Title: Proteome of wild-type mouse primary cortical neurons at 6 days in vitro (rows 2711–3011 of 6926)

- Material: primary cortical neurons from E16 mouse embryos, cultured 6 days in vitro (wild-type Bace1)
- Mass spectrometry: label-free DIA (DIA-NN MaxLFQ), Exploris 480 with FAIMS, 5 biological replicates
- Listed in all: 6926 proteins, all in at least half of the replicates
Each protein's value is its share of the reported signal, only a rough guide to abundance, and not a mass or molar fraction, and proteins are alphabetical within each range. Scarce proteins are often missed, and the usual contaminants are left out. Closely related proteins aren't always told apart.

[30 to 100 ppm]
Acsl1 (Long-chain-fatty-acid--CoA ligase 1); Acsl4 (Long-chain-fatty-acid--CoA ligase 4); Adgrl1 (Adhesion G protein-coupled receptor L1); Akap5 (A-kinase anchor protein 5); Anapc5 (Anaphase-promoting complex subunit 5); Ankrd50 (Ankyrin repeat domain 50); Ap3s1 (AP-3 complex subunit sigma-1); Aplp2 (Amyloid beta precursor like protein 2); Araf (Serine/threonine-protein kinase A-Raf); Arfip2 (Arfaptin-2); Arhgap33 (Rho GTPase-activating protein 33); Arhgef12 (Rho guanine nucleotide exchange factor 12); Arid1a (AT-rich interactive domain-containing protein 1A); Arid1b (AT-rich interactive domain-containing protein 1B); Aspscr1 (Tether containing UBX domain for GLUT4); Ate1 (Arginyl-tRNA--protein transferase 1); Atg5 (Autophagy protein 5); Atp2c1 (Calcium-transporting ATPase type 2C member 1); Atrx (Transcriptional regulator ATRX); B3glct (Beta-1,3-glucosyltransferase); Babam1 (BRISC and BRCA1-A complex member 1); Bad (Bcl2-associated agonist of cell death); Bag5 (BAG family molecular chaperone regulator 5); Bcas2 (Pre-mRNA-splicing factor SPF27); Bcat2 (Branched-chain-amino-acid aminotransferase, mitochondrial); Birc6 (Dual E2 ubiquitin-conjugating enzyme/E3 ubiquitin-protein ligase BIRC6); Bod1l (Biorientation of chromosomes in cell division protein 1-like 1).
Borcs7 (BLOC-1-related complex subunit 7); Brcc3 (Lys-63-specific deubiquitinase BRCC36); C9orf72 (Guanine nucleotide exchange factor C9orf72 homolog); Cadm3 (Cell adhesion molecule 3); Caskin1 (Caskin-1); Cbr3 (Carbonyl reductase [NADPH] 3); Cd99l2 (CD99 antigen-like protein 2); Cdk4 (Cyclin-dependent kinase 4); Cdv3 (Protein CDV3); Chd5 (Chromodomain-helicase-DNA-binding protein 5); Chid1 (Chitinase domain-containing protein 1); Clcn6 (H(+)/Cl(-) exchange transporter 6); Clec2l (C-type lectin domain family 2 member L); Clu (Clusterin); Cmtm4 (CKLF-like MARVEL transmembrane domain-containing protein 4); Cmtr1 (Cap-specific mRNA (nucleoside-2'-O-)-methyltransferase 1); Cnksr2 (Connector enhancer of kinase suppressor of ras 2); Cnot2 (CCR4-NOT transcription complex subunit 2); Cog7 (Conserved oligomeric Golgi complex subunit 7); Commd9 (COMM domain-containing protein 9); Comtd1 (Catechol O-methyltransferase domain-containing protein 1); Cops7b (COP9 signalosome complex subunit 7b); Coro2b (Coronin-2B); Coro7 (Coronin-7); Creld2 (Protein disulfide isomerase Creld2); Ctr9 (RNA polymerase-associated protein CTR9 homolog); Cuedc2 (CUE domain-containing protein 2).
Custos (Protein CUSTOS); Cyb5r1 (NADH-cytochrome b5 reductase 1); Cygb (Cytoglobin); D430041D05Rik (RIKEN cDNA D430041D05 gene); Daam1 (Disheveled-associated activator of morphogenesis 1); Dab2ip (Disabled homolog 2-interacting protein); Dag1 (Dystroglycan 1); Dapk1 (Death-associated protein kinase 1); Dcaf5 (DDB1- and CUL4-associated factor 5); Dcun1d1 (DCN1-like protein 1); Ddx3x (ATP-dependent RNA helicase DDX3X); Dhrs13 (Dehydrogenase/reductase SDR family member 13); Dhrs4 (Dehydrogenase/reductase SDR family member 4); Dhrs7b (Dehydrogenase/reductase SDR family member 7B); Dis3 (Exosome complex exonuclease RRP44); Dnajc13 (DnaJ heat shock protein family (Hsp40) member C13); Dnajc19 (Mitochondrial import inner membrane translocase subunit TIM14); Dnmt1 (DNA (cytosine-5)-methyltransferase 1); Dnttip2 (Deoxynucleotidyltransferase terminal-interacting protein 2); Dop1b (Protein DOP1B); Dtymk (Thymidylate kinase); Dync2h1 (Cytoplasmic dynein 2 heavy chain 1); Ecsit (Evolutionarily conserved signaling intermediate in Toll pathway, mitochondrial); Eef1akmt1 (EEF1A lysine methyltransferase 1); Elovl5 (Very long chain fatty acid elongase 5); Eps15 (Epidermal growth factor receptor substrate 15); Exoc6b (Exocyst complex component 6B).
Exosc8 (Exosome complex component RRP43); Fam120c (Constitutive coactivator of PPAR-gamma-like protein 2); Fam136a (Protein FAM136A); Fam20b (Glycosaminoglycan xylosylkinase); Fam210a (Protein FAM210A); Fam50a (Protein FAM50A); Fbxo21 (F-box only protein 21); Fchsd2 (F-BAR and double SH3 domains protein 2); Fech (Ferrochelatase, mitochondrial); Fkbp9 (Peptidyl-prolyl cis-trans isomerase FKBP9); Fmr1 (Fragile X messenger ribonucleoprotein 1); Fntb (Protein farnesyltransferase subunit beta); Foxk2 (Forkhead box protein K2); Frg1 (Protein FRG1); Fut8 (Alpha-(1,6)-fucosyltransferase); Gabbr1 (Gamma-aminobutyric acid type B receptor subunit 1); Gabra3 (Gamma-aminobutyric acid receptor subunit alpha-3); Gak (Cyclin-G-associated kinase); Galnt17 (Polypeptide N-acetylgalactosaminyltransferase 17); Gemin4 (Gem (Nuclear organelle) associated protein 4); Gfus (GDP-L-fucose synthase); Gga1 (ADP-ribosylation factor-binding protein GGA1); Ggct (Gamma-glutamylcyclotransferase); Ggps1 (Geranylgeranyl pyrophosphate synthase); Git2 (ARF GTPase-activating protein GIT2); Gldc (Glycine dehydrogenase (decarboxylating), mitochondrial); Glyr1 (Cytokine-like nuclear factor N-PAC).
Gmppb (Mannose-1-phosphate guanylyltransferase catalytic subunit beta); Gne (Bifunctional UDP-N-acetylglucosamine 2-epimerase/N-acetylmannosamine kinase); Gnpda2 (Glucosamine-6-phosphate deaminase 2); Golph3 (Golgi phosphoprotein 3); Gpat4 (Glycerol-3-phosphate acyltransferase 4); Grhpr (Glyoxylate reductase/hydroxypyruvate reductase); Grk6 (G protein-coupled receptor kinase 6); Grm5 (Metabotropic glutamate receptor 5); Gstz1 (Maleylacetoacetate isomerase); Gtf2b (Transcription initiation factor IIB); Gtf2f1 (General transcription factor IIF subunit 1); Gtf3c4 (General transcription factor 3C polypeptide 4); Gtpbp1 (GTP-binding protein 1); Gyg1 (Glycogenin-1); Hat1 (Histone acetyltransferase type B catalytic subunit); Hax1 (HCLS1-associated protein X-1); Hbs1l (HBS1-like protein); Hccs (Holocytochrome c-type synthase); Hikeshi (Protein Hikeshi); Hmgcl (Hydroxymethylglutaryl-CoA lyase, mitochondrial); Homer1 (Homer protein homolog 1); Hs2st1 (Heparan sulfate 2-O-sulfotransferase 1); Hspa1b/Hspa1a (Heat shock 70 kDa protein 1B); Ier3ip1 (Immediate early response 3-interacting protein 1); Ints11 (Integrator complex subunit 11); Iqgap1 (Ras GTPase-activating-like protein IQGAP1); Jtb (Protein JTB).
Kalrn (Kalirin); Kidins220 (Kinase D-interacting substrate 220); Kyat3 (Kynurenine--oxoglutarate transaminase 3); Large1 (Xylosyl- and glucuronyltransferase LARGE1); Larp4b (La-related protein 4B); Las1l (Ribosomal biogenesis protein LAS1L); Lclat1 (Lysocardiolipin acyltransferase 1); Lgi1 (Leucine-rich glioma-inactivated protein 1); Lima1 (LIM domain and actin-binding protein 1); Lrrc4b (Leucine-rich repeat-containing protein 4B); Lrrc7 (Leucine-rich repeat-containing protein 7); Maea (E3 ubiquitin-protein transferase MAEA); Man1a2 (Mannosyl-oligosaccharide 1,2-alpha-mannosidase IB); Marchf5 (E3 ubiquitin-protein ligase MARCHF5); Mb21d2 (Nucleotidyltransferase MB21D2); Mblac2 (Acyl-coenzyme A thioesterase MBLAC2); Mboat7 (Membrane-bound acylglycerophosphatidylinositol O-acyltransferase MBOAT7); Me2 (NAD-dependent malic enzyme, mitochondrial); Mfap1a/Mfap1b (Microfibrillar-associated protein 1A); Mfn1 (Mitofusin-1); Mlf2 (Myeloid leukemia factor 2); Mob2 (MOB kinase activator 2); Mon2 (Protein MON2 homolog); Mpdz (Multiple PDZ domain protein); Mri1 (Methylthioribose-1-phosphate isomerase); Mrps28 (Small ribosomal subunit protein bS1m); Mtfr1l (Mitochondrial fission regulator 1-like).
Mtss1 (Protein MTSS 1); Mvb12b (Multivesicular body subunit 12B); Mvd (Diphosphomevalonate decarboxylase); Myadm (Myeloid-associated differentiation marker); Myl6b (Myosin light chain 6B); Myo1b (Unconventional myosin-Ib); Myo6 (Unconventional myosin-VI); Ncbp3 (Nuclear cap-binding protein subunit 3); Nde1/Ndel1 (Nuclear distribution protein nudE homolog 1); Nelfe (Negative elongation factor E); Nell2 (Protein kinase C-binding protein NELL2); Nenf (Neudesin); Niban2 (Protein Niban 2); Nip7 (60S ribosome subunit biogenesis protein NIP7 homolog); Nme3 (Nucleoside diphosphate kinase 3); Nol4l (Nucleolar protein 4-like); Nolc1 (Nucleolar and coiled-body phosphoprotein 1); Nrbp2 (Nuclear receptor-binding protein 2); Nsg2 (Neuronal vesicle trafficking-associated protein 2); Nt5c3b (7-methylguanosine phosphate-specific 5'-nucleotidase); Ntrk2 (BDNF/NT-3 growth factors receptor); Nucb2 (Nucleobindin-2); Nup133 (Nuclear pore complex protein Nup133); Nup155 (Nuclear pore complex protein Nup155); Nup210 (Nuclear pore membrane glycoprotein 210); Nup35 (Nucleoporin NUP35); Nup98 (Nuclear pore complex protein Nup98-Nup96).
Ostf1 (Osteoclast-stimulating factor 1); Pacs2 (Phosphofurin acidic cluster sorting protein 2); Pbx1 (Pre-B-cell leukemia transcription factor 1); Pcyt1a (Choline-phosphate cytidylyltransferase A); Pcyt2 (Ethanolamine-phosphate cytidylyltransferase); Pds5b (Sister chromatid cohesion protein PDS5 homolog B); Pex19 (Peroxisomal biogenesis factor 19); Pi4ka (Phosphatidylinositol 4-kinase alpha); Pick1 (PRKCA-binding protein); Pip5k1c (Phosphatidylinositol 4-phosphate 5-kinase type-1 gamma); Plce1 (1-phosphatidylinositol 4,5-bisphosphate phosphodiesterase epsilon-1); Pls3 (Plastin-3); Pofut2 (GDP-fucose protein O-fucosyltransferase 2); Pogz (Pogo transposable element with ZNF domain); Poldip2 (Polymerase delta-interacting protein 2); Ppp1r18 (Phostensin); Ppp1r21 (Protein phosphatase 1 regulatory subunit 21); Ppt1 (Palmitoyl-protein thioesterase 1); Prmt8 (Protein arginine N-methyltransferase 8); Prpf3 (U4/U6 small nuclear ribonucleoprotein Prp3); Prpsap1 (Phosphoribosyl pyrophosphate synthase-associated protein 1); Psmb1 (Proteasome subunit beta type-1); Ptgfrn (Prostaglandin F2 receptor negative regulator); Ptprd (Receptor-type tyrosine-protein phosphatase delta); Q8C3W1 (Uncharacterized protein C1orf198 homolog); Q9CWU4 (UPF0690 protein C1orf52 homolog); Qrich1 (Transcriptional regulator QRICH1).
Rab39b (Ras-related protein Rab-39B); Rabgef1 (Rab5 GDP/GTP exchange factor); Rabl6 (Rab-like protein 6); Raf1 (RAF proto-oncogene serine/threonine-protein kinase); Rars2 (Probable arginine--tRNA ligase, mitochondrial); Rbm5 (RNA-binding protein 5); Rfx3 (Transcription factor RFX3); Rgma (Repulsive guidance molecule A); Rims1 (Regulating synaptic membrane exocytosis protein 1); Ripor1 (Rho family-interacting cell polarization regulator 1); Rlim (E3 ubiquitin-protein ligase RLIM); Rnps1 (RNA-binding protein with serine-rich domain 1); Rock2 (Rho-associated protein kinase 2); Rpa2 (Replication protein A 32 kDa subunit); Rprd1b (Regulation of nuclear pre-mRNA domain-containing protein 1B); Rundc3a (RUN domain-containing protein 3A); Samd1 (Sterile alpha motif domain-containing protein 1); Samhd1 (Deoxynucleoside triphosphate triphosphohydrolase SAMHD1); Sart1 (U4/U6.U5 tri-snRNP-associated protein 1); Satb2 (DNA-binding protein SATB2); Sec24d (Sec24-related gene family, member D (S. cerevisiae)); Seh1l (Nucleoporin SEH1); Serf1 (Small EDRK-rich factor 1); Sgpp1 (Sphingosine-1-phosphate phosphatase 1); Sgtb (Small glutamine-rich tetratricopeptide repeat-containing protein beta); Sh3kbp1 (SH3 domain-containing kinase-binding protein 1); Shroom2 (Protein Shroom2).
Slc25a10 (Mitochondrial dicarboxylate carrier); Slc25a23 (Mitochondrial adenyl nucleotide antiporter SLC25A23); Smyd5 (Protein-lysine N-trimethyltransferase SMYD5); Snf8 (Vacuolar-sorting protein SNF8); Snrpf (Small nuclear ribonucleoprotein F); Snta1 (Alpha-1-syntrophin); Snx17 (Sorting nexin-17); Spock1 (Testican-1); Spryd7 (SPRY domain-containing protein 7); Sqle (Squalene monooxygenase); Ss18l1 (Calcium-responsive transactivator); Ssu72 (RNA polymerase II subunit A C-terminal domain phosphatase SSU72); Stk38 (Serine/threonine-protein kinase 38); Stx5 (Syntaxin-5); Sumf2 (Inactive C-alpha-formylglycine-generating enzyme 2); Supt6h (Transcription elongation factor SPT6); Svop (Synaptic vesicle 2-related protein); Sympk (Symplekin); Syt5 (Synaptotagmin-5); Tanc2 (Protein TANC2); Tango2 (Transport and Golgi organization 2 homolog); Tbcc (Tubulin-specific chaperone C); Thoc2 (THO complex subunit 2); Tjp1 (Tight junction protein 1); Tk2 (Thymidine kinase 2, mitochondrial); Tkfc (Triokinase/FMN cyclase); Tle1/Tle4 (Transducin-like enhancer protein 1).
Tln2 (Talin-2); Tmem106b (Transmembrane protein 106B); Tmem87a (Transmembrane protein 87A); Tmem9 (Proton-transporting V-type ATPase complex assembly regulator TMEM9); Tmem9b (Transmembrane protein 9B); Tmod3 (Tropomodulin-3); Tmub1 (Transmembrane and ubiquitin-like domain-containing protein 1); Tnik (Traf2 and NCK-interacting protein kinase); Tomm40l (Mitochondrial import receptor subunit TOM40B); Trappc9 (Trafficking protein particle complex subunit 9); Tspan5 (Tetraspanin-5); Tspan9 (Tetraspanin-9); Tubgcp2 (Gamma-tubulin complex component 2); Ubqln4 (Ubiquilin-4); Uprt (Uracil phosphoribosyltransferase homolog); Uqcc1 (Ubiquinol-cytochrome c reductase complex assembly factor 1); Usp4 (Ubiquitin carboxyl-terminal hydrolase 4); Utp25 (U3 small nucleolar RNA-associated protein 25 homolog); Vangl2 (Vang-like protein 2); Vasp (Vasodilator-stimulated phosphoprotein); Vma22 (Vacuolar ATPase assembly protein VMA22); Vps37b (Vacuolar protein sorting-associated protein 37B); Wdr11 (WD repeat-containing protein 11); Wdr26 (WD repeat-containing protein 26); Wdr81 (WD repeat-containing protein 81); Xab2 (Pre-mRNA-splicing factor SYF1); Yap1 (Transcriptional coactivator YAP1).
Yipf5 (Protein YIPF5); Ythdf1/Ythdf2 (YTH domain-containing family protein 1); Znf638 (Zinc finger protein 638); Zranb2 (Zinc finger Ran-binding domain-containing protein 2).